LOC100487636 (chymotrypsin inhibitor Ani s 6) in Xenopus tropicalis

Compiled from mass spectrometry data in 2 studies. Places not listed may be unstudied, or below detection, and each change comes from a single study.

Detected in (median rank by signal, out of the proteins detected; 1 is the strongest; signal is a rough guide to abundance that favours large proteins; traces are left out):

toe tip with claw	rank 110 of 2100 (1 study)
toe tip	rank 250 of 2300 (1 study)
stratum corneum	rank 120 of 290 (1 study)
back skin	rank 390 of 2100 (1 study)

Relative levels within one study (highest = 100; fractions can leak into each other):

toe tip with claw 100, toe tip 34, back skin 22

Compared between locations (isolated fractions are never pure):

clawed inner toe tips vs back skin — Xenopus tropicalis — 4.3× higher (n=3)